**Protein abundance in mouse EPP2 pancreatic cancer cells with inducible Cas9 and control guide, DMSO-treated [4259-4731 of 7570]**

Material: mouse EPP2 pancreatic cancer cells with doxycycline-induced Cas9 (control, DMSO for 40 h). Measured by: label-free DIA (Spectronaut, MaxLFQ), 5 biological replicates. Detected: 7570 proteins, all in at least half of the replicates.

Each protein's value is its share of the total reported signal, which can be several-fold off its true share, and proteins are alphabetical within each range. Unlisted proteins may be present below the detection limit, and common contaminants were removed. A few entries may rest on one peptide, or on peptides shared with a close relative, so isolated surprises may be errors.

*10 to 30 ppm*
1700009N14Rik (GTP-binding nuclear protein Ran); 2200002D01Rik (RIKEN cDNA 2200002D01 gene); 2410002F23Rik (RIKEN cDNA 2410002F23 gene); Aasdhppt (L-aminoadipate-semialdehyde dehydrogenase-phosphopantetheinyl transferase); Abcb10 (ATP-binding cassette sub-family B member 10, mitochondrial); Abcc1 (Multidrug resistance-associated protein 1); Abcc4 (ATP-binding cassette sub-family C member 4); Abhd14b (Putative protein-lysine deacylase ABHD14B); Abhd16a (Phosphatidylserine lipase ABHD16A); Abl1 (Tyrosine-protein kinase ABL1); Abraxas1 (BRCA1-A complex subunit Abraxas 1); Acot8 (Acyl-coenzyme A thioesterase 8); Acox1 (Peroxisomal acyl-coenzyme A oxidase 1); Adar (Double-stranded RNA-specific adenosine deaminase); Adat1 (tRNA-specific adenosine deaminase 1); Adat3 (Probable inactive tRNA-specific adenosine deaminase-like protein 3); Agl (Glycogen debranching enzyme); Agpat2 (1-acyl-sn-glycerol-3-phosphate acyltransferase beta); Agpat4 (1-acyl-sn-glycerol-3-phosphate acyltransferase delta); Ajuba (LIM domain-containing protein ajuba); Ak1 (Adenylate kinase isoenzyme 1); Ak3 (GTP:AMP phosphotransferase AK3, mitochondrial); Akap10 (A-kinase anchor protein 10, mitochondrial).
Aldh3a2 (Aldehyde dehydrogenase family 3 member A2); Alg9 (Alpha-1,2-mannosyltransferase ALG9); Alkbh1 (Nucleic acid dioxygenase ALKBH1); Amacr (Alpha-methylacyl-CoA racemase); Ammecr1l (AMMECR1-like protein); Amot (Angiomotin); Angel2 (Protein angel homolog 2); Ap4s1 (AP-4 complex subunit sigma-1); Apaf1 (Apoptotic protease-activating factor 1); Arfgap3 (ADP-ribosylation factor GTPase-activating protein 3); Arih2 (E3 ubiquitin-protein ligase ARIH2); Arl14ep (ARL14 effector protein); Armc6 (Armadillo repeat-containing protein 6); Asb6 (Ankyrin repeat and SOCS box protein 6); Ass1 (Argininosuccinate synthase); Atad1 (Outer mitochondrial transmembrane helix translocase); Ate1 (Arginyl-tRNA--protein transferase 1); Atf2 (Cyclic AMP-dependent transcription factor ATF-2); Atf7 (Cyclic AMP-dependent transcription factor ATF-7); Atg4b (Cysteine protease ATG4B); Atg4c (Cysteine protease ATG4C); Atm (Serine-protein kinase ATM); Atp1a4 (Sodium/potassium-transporting ATPase subunit alpha-4).
Atp2c1 (Calcium-transporting ATPase type 2C member 1); Atp5pf (ATP synthase peripheral stalk subunit F6, mitochondrial); B4gat1 (Beta-1,4-glucuronyltransferase 1); Bacc1 (BPTF-associated chromatin complex component 1); Bcas3 (BCAS3 microtubule associated cell migration factor); Bckdha (2-oxoisovalerate dehydrogenase subunit alpha, mitochondrial); Bckdhb (2-oxoisovalerate dehydrogenase subunit beta, mitochondrial); Bltp2 (Bridge-like lipid transfer protein family member 2); Bmal1 (Basic helix-loop-helix ARNT-like protein 1); Bnip1 (Vesicle transport protein SEC20); Bnip2 (BCL2/adenovirus E1B 19 kDa protein-interacting protein 2); Brap (BRCA1-associated protein); Camkk2 (Calcium/calmodulin-dependent protein kinase kinase 2); Carmil1 (F-actin-uncapping protein LRRC16A); Cav1 (Caveolin-1); Cbll1 (E3 ubiquitin-protein ligase Hakai); Cbx2 (Chromobox protein homolog 2); Cbx8 (Chromobox protein homolog 8); Ccbe1 (Collagen and calcium-binding EGF domain-containing protein 1); Cd2bp2 (CD2 antigen cytoplasmic tail-binding protein 2); Cdc26 (Anaphase-promoting complex subunit CDC26); Cdc42bpa (Serine/threonine-protein kinase MRCK alpha); Cdc42ep1 (Cdc42 effector protein 1).
Cdc42ep2 (Cdc42 effector protein 2); Cdc42ep4 (Cdc42 effector protein 4); Cdc45 (Cell division control protein 45 homolog); Cdipt (CDP-diacylglycerol--inositol 3-phosphatidyltransferase); Cdk16 (Cyclin-dependent kinase 16); Cdk2ap1 (Cyclin-dependent kinase 2-associated protein 1); Cdk5rap2 (CDK5 regulatory subunit-associated protein 2); Cdk8 (Cyclin-dependent kinase 8); Cdkn2b (Cyclin-dependent kinase 4 inhibitor B); Cenpf (Centromere protein F); Cep131 (Centrosomal protein of 131 kDa); Cep192 (Centrosomal protein 192); Cep43 (Centrosomal protein 43); Chchd1 (Small ribosomal subunit protein mS37); Chka (Choline kinase alpha); Ciao2a (Cytosolic iron-sulfur assembly component 2A); Ciz1 (CDKN1A interacting zinc finger protein 1); Cks2 (Cyclin-dependent kinases regulatory subunit 2); Clcc1 (Chloride channel CLIC-like protein 1); Clptm1l (Lipid scramblase CLPTM1L); Clta (Clathrin light chain A); Cnpy4 (Protein canopy homolog 4); Col1a1 (Collagen alpha-1(I) chain).
Col4a1 (Collagen alpha-1(IV) chain); Coq4 (Ubiquinone biosynthesis protein COQ4 homolog, mitochondrial); Cox20 (Cytochrome c oxidase assembly protein COX20, mitochondrial); Cox5b (Cytochrome c oxidase subunit 5B, mitochondrial); Creld1 (Protein disulfide isomerase Creld1); Cript (Cysteine-rich PDZ-binding protein); Crtc2 (CREB-regulated transcription coactivator 2); Ctdnep1 (CTD nuclear envelope phosphatase 1); Ctnnb1 (Catenin beta-1); Ctsz (Cathepsin Z); Custos (Protein CUSTOS); Cyth3 (Cytohesin-3); Dap (Death-associated protein 1); Daxx (Death domain-associated protein 6); Dctn5 (Dynactin subunit 5); Ddx55 (ATP-dependent RNA helicase DDX55); Dguok (Deoxyguanosine kinase, mitochondrial); Dhx40 (Probable ATP-dependent RNA helicase DHX40); Dicer1 (Endoribonuclease Dicer); Dis3l2 (DIS3-like exonuclease 2); Dnajc21 (DnaJ homolog subfamily C member 21); Dock5 (Dedicator of cytokinesis protein 5); Dsn1 (Kinetochore-associated protein DSN1 homolog).
Dtd2 (D-aminoacyl-tRNA deacylase 2); Dtwd1 (tRNA-uridine aminocarboxypropyltransferase 1); Dus2 (tRNA-dihydrouridine(20) synthase [NAD(P)+]-like); Dusp14 (Dual specificity protein phosphatase 14); E2f4 (Transcription factor E2F4); Ears2 (Nondiscriminating glutamyl-tRNA synthetase EARS2, mitochondrial); Ebp (3-beta-hydroxysteroid-Delta(8),Delta(7)-isomerase); Eif1ad (Probable RNA-binding protein EIF1AD); Eif2ak2 (Interferon-induced, double-stranded RNA-activated protein kinase); Elf2 (ETS-related transcription factor Elf-2); Eml2 (Echinoderm microtubule-associated protein-like 2); Eml3 (Echinoderm microtubule-associated protein-like 3); Endog (Endonuclease G, mitochondrial); ENSEMBL:ENSBTAP00000007350 (taurus) similar to Complement C4-A precursor); ENSEMBL:ENSBTAP00000018574 (taurus) 55 kDa protein); ENSEMBL:ENSBTAP00000038329 (taurus) 9 kDa protein); Ep300 (Histone acetyltransferase p300); Ephb1 (Ephrin type-B receptor 1); Epn2 (Epsin-2); Erap1 (Endoplasmic reticulum aminopeptidase 1); Esr1 (Estrogen receptor); Etnk1 (Ethanolamine kinase 1); Fam136a (Protein FAM136A).
Fam3c (Protein FAM3C); Fam83h (Protein FAM83H); Fars2 (Phenylalanine--tRNA ligase, mitochondrial); Fbxo38 (F-box only protein 38); Fbxo4 (F-box only protein 4); Fdx1 (Adrenodoxin, mitochondrial); Firrm (FIGNL1-interacting regulator of recombination and mitosis); Flot1 (Flotillin-1); Fndc3b (Fibronectin type III domain-containing protein 3B); Foxred1 (FAD-dependent oxidoreductase domain-containing protein 1); Fra10ac1 (Protein FRA10AC1 homolog); Fzd2 (Frizzled-2); Galm (Galactose mutarotase); Garre1 (Granule associated Rac and RHOG effector 1); Gatb (Glutamyl-tRNA(Gln) amidotransferase subunit B, mitochondrial); Gemin7 (Gem-associated protein 7); Ggct (Gamma-glutamylcyclotransferase); Ggcx (Vitamin K-dependent gamma-carboxylase); Gigyf1 (GRB10-interacting GYF protein 1); Gins2 (DNA replication complex GINS protein PSF2); Glb1 (Beta-galactosidase); Gli3 (Transcriptional activator GLI3); Gltp (Glycolipid transfer protein).
Gmeb1 (Glucocorticoid modulatory element-binding protein 1); Golga5 (Golgin subfamily A member 5); Golm1 (Golgi membrane protein 1); Golph3l (Golgi phosphoprotein 3-like); Gosr2 (Golgi SNAP receptor complex member 2); Gpalpp1 (GPALPP motifs-containing protein 1); Gpbp1 (Vasculin); Gpd1l (Glycerol-3-phosphate dehydrogenase 1-like protein); Gpn3 (GPN-loop GTPase 3); Gpsm2 (G-protein-signaling modulator 2); Grn (Progranulin); Gtpbp10 (GTP-binding protein 10); Gtpbp6 (Putative GTP-binding protein 6); Gtse1 (G2 and S phase-expressed protein 1); Heatr5b (HEAT repeat-containing protein 5B); Hectd3 (E3 ubiquitin-protein ligase HECTD3); Helz (Probable helicase with zinc finger domain); Hip1r (Huntingtin-interacting protein 1-related protein); Hmgcl (Hydroxymethylglutaryl-CoA lyase, mitochondrial); Hmgn5 (High mobility group nucleosome-binding domain-containing protein 5); Hps6 (BLOC-2 complex member HPS6); Htt (Huntingtin); Ift22 (Intraflagellar transport protein 22 homolog).
Ift25 (Intraflagellar transport protein 25 homolog); Ikbip (Inhibitor of nuclear factor kappa-B kinase-interacting protein); Immt (MICOS complex subunit Mic60); Ipo13 (Importin-13); Iqgap2 (Ras GTPase-activating-like protein IQGAP2); Irs1 (Insulin receptor substrate 1); Isg15 (Ubiquitin-like protein ISG15); Itprip (Inositol 1,4,5-trisphosphate receptor-interacting protein); Jagn1 (Protein jagunal homolog 1); Jmy (Junction-mediating and -regulatory protein); Kbtbd4 (Kelch repeat and BTB domain-containing protein 4); Kctd5 (BTB/POZ domain-containing protein KCTD5); Kdm5b (Lysine-specific demethylase 5B); Khdc4 (KH homology domain-containing protein 4); Kiaa2013 (Uncharacterized protein KIAA2013); Kif1b (Kinesin-like protein KIF1B); Kif3a (Kinesin-like protein KIF3A); Kifc1 (Kinesin-like protein KIFC1); Kirrel1 (Kin of IRRE-like protein 1); Klhl42 (Kelch-like protein 42); Kmt2a (Histone-lysine N-methyltransferase 2A); Lama4 (Laminin subunit alpha-4); Lamp1 (Lysosome-associated membrane glycoprotein 1).
Leng8 (Leukocyte receptor cluster member 8 homolog); Limd2 (LIM domain-containing protein 2); Limk2 (LIM domain kinase 2); Lire1 (LINE-1 retrotransposable element ORF1 protein); Llph (Protein LLP homolog); Lpgat1 (Acyl-CoA:lysophosphatidylglycerol acyltransferase 1); Lrch2 (Leucine-rich repeat and calponin homology domain-containing protein 2); Ltbp3 (Latent-transforming growth factor beta-binding protein 3); Ly6c1 (Lymphocyte antigen 6C1); Lyrm4 (LYR motif-containing protein 4); Macir (Macrophage immunometabolism regulator); Maff (Transcription factor MafF); Magt1 (Dolichyl-diphosphooligosaccharide--protein glycosyltransferase subunit MAGT1); Maip1 (m-AAA protease-interacting protein 1, mitochondrial); Man2b1 (Lysosomal alpha-mannosidase); Man2c1 (Alpha-mannosidase 2C1); Marchf5 (E3 ubiquitin-protein ligase MARCHF5); Marchf7 (E3 ubiquitin-protein ligase MARCHF7); Mast4 (Microtubule-associated serine/threonine-protein kinase 4); Mavs (Mitochondrial antiviral-signaling protein); Mcfd2 (Multiple coagulation factor deficiency protein 2 homolog); Med13 (Mediator of RNA polymerase II transcription subunit 13); Med18 (Mediator of RNA polymerase II transcription subunit 18).
Med19 (Mediator of RNA polymerase II transcription subunit 19); Mef2a (Myocyte-specific enhancer factor 2A); Mef2d (Myocyte-specific enhancer factor 2D); Men1 (Menin); Mettl14 (N(6)-adenosine-methyltransferase non-catalytic subunit METTL14); Mettl6 (tRNA N(3)-cytidine methyltransferase METTL6); Mfn2 (Mitofusin-2); Mgat1 (Alpha-1,3-mannosyl-glycoprotein 2-beta-N-acetylglucosaminyltransferase); Micu1 (Calcium uptake protein 1, mitochondrial); Mindy3 (Ubiquitin carboxyl-terminal hydrolase MINDY-3); Mkrn2 (E3 ubiquitin-protein ligase makorin-2); Mllt1 (Btk-PH-domain binding protein); Mpdz (Multiple PDZ domain protein); Mpi (Mannose-6-phosphate isomerase); Mrpl27 (Large ribosomal subunit protein bL27m); Mrps11 (Small ribosomal subunit protein uS11m); Mrps14 (Small ribosomal subunit protein uS14m); mt-Nd3 (NADH-ubiquinone oxidoreductase chain 3); Mterf3 (Transcription termination factor 3, mitochondrial); Mtfr1l (Mitochondrial fission regulator 1-like); Mthfsd (Methenyltetrahydrofolate synthase domain-containing protein); Mtmr10 (Myotubularin-related protein 10); Mtmr9 (Myotubularin-related protein 9).
Mtnd4 (NADH-ubiquinone oxidoreductase chain 4); Mtrf1l (Peptide chain release factor 1-like, mitochondrial); Mutyh (Adenine DNA glycosylase); Mvb12a (Multivesicular body subunit 12A); Mycbp2 (E3 ubiquitin-protein ligase MYCBP2); Myd88 (Myeloid differentiation primary response protein MyD88); Nabp2 (SOSS complex subunit B1); Nanp (N-acylneuraminate-9-phosphatase); Nbas (Neuroblastoma amplified sequence); Ncoa6 (Nuclear receptor coactivator 6); Ncs1 (Neuronal calcium sensor 1); Ndufa5 (NADH dehydrogenase [ubiquinone] 1 alpha subcomplex subunit 5); Ndufaf1 (Complex I intermediate-associated protein 30, mitochondrial); Ndufaf5 (Arginine-hydroxylase NDUFAF5, mitochondrial); Ndufv2 (NADH dehydrogenase [ubiquinone] flavoprotein 2, mitochondrial); Nfat5 (Nuclear factor of activated T-cells 5); Nfrkb (Nuclear factor related to kappa-B-binding protein); Nfxl1 (Nuclear transcription factor, X-box binding-like 1); Nfya (Nuclear transcription factor Y subunit alpha); Nhsl3 (NHS-like protein 3); Nkap (NF-kappa-B-activating protein); Nol12 (Nucleolar protein 12); Nr2c2ap (Nuclear receptor 2C2-associated protein).
Nrm (Nurim); Nsl1 (Kinetochore-associated protein NSL1 homolog); Nsun6 (tRNA (cytosine(72)-C(5))-methyltransferase NSUN6); Nt5dc1 (5'-nucleotidase domain-containing protein 1); Nubp1 (Cytosolic Fe-S cluster assembly factor NUBP1); Numbl (Numb-like protein); Nxt2 (NTF2-related export protein 2); Obsl1 (Obscurin-like protein 1); Opa3 (Optic atrophy 3 protein homolog); Osbpl2 (Oxysterol-binding protein-related protein 2); Osbpl8 (Oxysterol-binding protein-related protein 8); Oxsm (3-oxoacyl-[acyl-carrier-protein] synthase, mitochondrial); Pald1 (Paladin); Parp2 (Poly [ADP-ribose] polymerase 2); Pcca (Propionyl-CoA carboxylase alpha chain, mitochondrial); Pcdhgc3 (Protocadherin gamma C3); Pcgf1 (Polycomb group RING finger protein 1); Pcmtd2 (Protein-L-isoaspartate O-methyltransferase domain-containing protein 2); Pdcd2l (Programmed cell death protein 2-like); Pdzd11 (PDZ domain-containing protein 11); Pex11b (Peroxisomal membrane protein 11B); Phykpl (5-phosphohydroxy-L-lysine phospho-lyase); Pi4k2b (Phosphatidylinositol 4-kinase type 2-beta).
Pias2 (E3 SUMO-protein ligase PIAS2); Pik3ca (Phosphatidylinositol 4,5-bisphosphate 3-kinase catalytic subunit alpha isoform); Pik3r1 (Phosphatidylinositol 3-kinase regulatory subunit alpha); Pik3r2 (Phosphatidylinositol 3-kinase regulatory subunit beta); Pinx1 (PIN2/TERF1-interacting telomerase inhibitor 1); Pip5k1a (Phosphatidylinositol 4-phosphate 5-kinase type-1 alpha); Pla2g7 (Platelet-activating factor acetylhydrolase); Pld2 (Phospholipase D2); Plekhf2 (Pleckstrin homology domain-containing family F member 2); Plekhg3 (Pleckstrin homology domain-containing family G member 3); Plpp3 (Phospholipid phosphatase 3); Poglut3 (Protein O-glucosyltransferase 3); Pole2 (DNA polymerase epsilon subunit 2); Polr2d (DNA-directed RNA polymerase II subunit RPB4); Polr3g (DNA-directed RNA polymerase III subunit RPC7); Pop7 (Ribonuclease P protein subunit p20); Ppox (Protoporphyrinogen oxidase); Ppp1r13l (RelA-associated inhibitor); Ppp1r35 (Protein phosphatase 1 regulatory subunit 35); Ppp1r9b (Neurabin-2); Prkdc (DNA-dependent protein kinase catalytic subunit); Prpf18 (Pre-mRNA-splicing factor 18); Psme3ip1 (PSME3-interacting protein).
Ptpmt1 (Phosphatidylglycerophosphatase and protein-tyrosine phosphatase 1); Ptpre (Receptor-type tyrosine-protein phosphatase epsilon); Ptprk (Receptor-type tyrosine-protein phosphatase kappa); Pttg1 (Securin); Pus3 (tRNA pseudouridine(38/39) synthase); Pycr1 (Pyrroline-5-carboxylate reductase 1, mitochondrial); Q80WR5 (UPF0688 protein C1orf174 homolog); Q80X32 (UPF0461 protein C5orf24 homolog); Q9CRC3 (UPF0235 protein C15orf40 homolog); Qrsl1 (Glutamyl-tRNA(Gln) amidotransferase subunit A, mitochondrial); Rab24 (Ras-related protein Rab-24); Rab3il1 (Guanine nucleotide exchange factor for Rab-3A); Rab3ip (Rab-3A-interacting protein); Rabepk (Rab9 effector protein with kelch motifs); Rala (Ras-related protein Ral-A); Ralb (Ras-related protein Ral-B); Ralbp1 (RalA-binding protein 1); Rapgef2 (Rap guanine nucleotide exchange factor 2); Rassf1 (Ras association domain-containing protein 1); Rb1cc1 (RB1-inducible coiled-coil protein 1); Rbm4 (RNA-binding protein 4); Rbsn (Rabenosyn-5); Rcn2 (Reticulocalbin-2).
Relch (RAB11-binding protein RELCH); Rere (Arginine-glutamic acid dipeptide repeats protein); Retreg3 (Reticulophagy regulator 3); Rex1bd (Required for excision 1-B domain-containing protein); Rfk (Riboflavin kinase); Rhot2 (Mitochondrial Rho GTPase 2); Riok1 (Serine/threonine-protein kinase RIO1); Rlim (E3 ubiquitin-protein ligase RLIM); Rnpc3 (RNA-binding region-containing protein 3); Ror2 (Tyrosine-protein kinase transmembrane receptor ROR2); Rps6kb2 (Ribosomal protein S6 kinase beta-2); Rpusd1 (RNA pseudouridylate synthase domain-containing protein 1); Rpusd2 (Pseudouridylate synthase RPUSD2); Rrn3 (RNA polymerase I-specific transcription initiation factor RRN3); Rsbn1 (Lysine-specific demethylase 9); Rtkn (Rhotekin); Sccpdh (Saccharopine dehydrogenase-like oxidoreductase); Scrn3 (Secernin-3); Sel1l (Protein sel-1 homolog 1); Selenok (Selenoprotein K); Sema4b (Semaphorin-4B); Sephs2 (Selenide, water dikinase 2); Serpinb1a (Leukocyte elastase inhibitor A).
Sgo2a (Shugoshin 2A); Sh2b1 (SH2B adapter protein 1); Shroom2 (Protein Shroom2); Ska3 (SKA complex subunit 3); Slc13a2 (Solute carrier family 13 member 2); Slc15a4 (Solute carrier family 15 member 4); Slc1a4 (Neutral amino acid transporter A); Slc25a17 (Peroxisomal membrane protein PMP34); Slc25a30 (Kidney mitochondrial carrier protein 1); Slc39a6 (Zinc transporter ZIP6); Smad3 (Mothers against decapentaplegic homolog 3); Smarcal1 (SWI/SNF-related matrix-associated actin-dependent regulator of chromatin subfamily A-like protein 1); Smg9 (Nonsense-mediated mRNA decay factor SMG9); Smpd2 (Sphingomyelin phosphodiesterase 2); Smtn (Smoothelin); Smug1 (Single-strand selective monofunctional uracil DNA glycosylase); Snap29 (Synaptosomal-associated protein 29); Snapin (SNARE-associated protein Snapin); Snf8 (Vacuolar-sorting protein SNF8); Snip1 (Smad nuclear-interacting protein 1); Snupn (Snurportin-1); Socs6 (Suppressor of cytokine signaling 6); Sord (Sorbitol dehydrogenase).
Sos1 (Son of sevenless homolog 1); Spag5 (Sperm-associated antigen 5); Spry4 (Protein sprouty homolog 4); Stam (Signal transducing adapter molecule 1); Stim2 (Stromal interaction molecule 2); Stk38l (Serine/threonine-protein kinase 38-like); Stx17 (Syntaxin-17); Sumf1 (Formylglycine-generating enzyme); Sumo2 (Small ubiquitin-related modifier 2); Supt3 (SPT3, SAGA and STAGA complex component); Synj1 (Synaptojanin-1); Synj2bp (Synaptojanin-2-binding protein); Synrg (Synergin gamma); Tab2 (TGF-beta-activated kinase 1 and MAP3K7-binding protein 2); Taf12 (Transcription initiation factor TFIID subunit 12); Tbc1d8b (TBC1 domain family member 8B); Tbl1xr1 (F-box-like/WD repeat-containing protein TBL1XR1); Tbp (TATA-box-binding protein); Tcf12 (Transcription factor 12); Tent2 (Poly(A) RNA polymerase GLD2); Tent4b (Terminal nucleotidyltransferase 4B); Tfap2a (Transcription factor AP-2-alpha); Tfap4 (Activator protein 4).
Tfb2m (Dimethyladenosine transferase 2, mitochondrial); Tgif1/Tgif2 (Homeobox protein TGIF1); Tgm2 (Protein-glutamine gamma-glutamyltransferase 2); Timm22 (Mitochondrial import inner membrane translocase subunit Tim22); Tmem119 (Transmembrane protein 119); Tmem161a (Transmembrane protein 161A); Tmem97 (Sigma intracellular receptor 2); Tmx4 (Thioredoxin-related transmembrane protein 4); Tnfaip8 (Tumor necrosis factor alpha-induced protein 8); Tnrc6a (Trinucleotide repeat-containing gene 6A protein); Tns2 (Tensin-2); Tp53rkb (EKC/KEOPS complex subunit Tp53rkb); Tpbg (Trophoblast glycoprotein); Trabd (TraB domain-containing protein); Trim16 (Tripartite motif-containing protein 16); Trmt2b (tRNA (uracil-5-)-methyltransferase homolog B); Trpc4ap (Short transient receptor potential channel 4-associated protein); Tsc2 (Tuberin); Tsen54 (tRNA-splicing endonuclease subunit Sen54); Tsr3 (18S rRNA aminocarboxypropyltransferase); Ttc3 (E3 ubiquitin-protein ligase TTC3); Ttl (Tubulin--tyrosine ligase); Twnk (Twinkle mtDNA helicase).
Tyw3 (tRNA wybutosine-synthesizing protein 3 homolog); Tyw5 (tRNA wybutosine-synthesizing protein 5); Ube2b (Ubiquitin-conjugating enzyme E2 B); Uckl1 (Uridine-cytidine kinase-like 1); Uimc1 (BRCA1-A complex subunit RAP80); Usp38 (Ubiquitin carboxyl-terminal hydrolase 38); Uxs1 (UDP-glucuronic acid decarboxylase 1); Vav3 (Guanine nucleotide exchange factor VAV3); Vcpkmt (Protein N-lysine methyltransferase METTL21D); Vdac2 (Non-selective voltage-gated ion channel VDAC2); Vezf1 (Vascular endothelial zinc finger 1); Vmp1 (Vacuole membrane protein 1); Vps13c (Intermembrane lipid transfer protein VPS13C); Vps4a (Vacuolar protein sorting-associated protein 4A); Vps50 (Syndetin); Vsig10l (V-set and immunoglobulin domain-containing protein 10-like); Wdr45b (WD repeat domain phosphoinositide-interacting protein 3); Wdr73 (Integrator complex assembly factor WDR73); Wdr75 (WD repeat-containing protein 75); Wdr91 (WD repeat-containing protein 91); Wdtc1 (WD and tetratricopeptide repeats protein 1); Wipf2 (WAS/WASL-interacting protein family member 2); Wipi1 (WD repeat domain phosphoinositide-interacting protein 1).
Wrn (Bifunctional 3'-5' exonuclease/ATP-dependent helicase WRN); Wtap (Pre-mRNA-splicing regulator WTAP); Xiap (E3 ubiquitin-protein ligase XIAP); Ydjc (Carbohydrate deacetylase); Yeats4 (YEATS domain-containing protein 4); Yju2 (Splicing factor YJU2); Ypel5 (Protein yippee-like 5); Zbtb2 (Zinc finger and BTB domain containing 2); Zcchc2 (Zinc finger CCHC domain-containing protein 2); Zfp36l2 (mRNA decay activator protein ZFP36L2); Znf462 (Zinc finger protein 462); Znf48 (Zinc finger protein 48); Znfx1 (NFX1-type zinc finger-containing protein 1).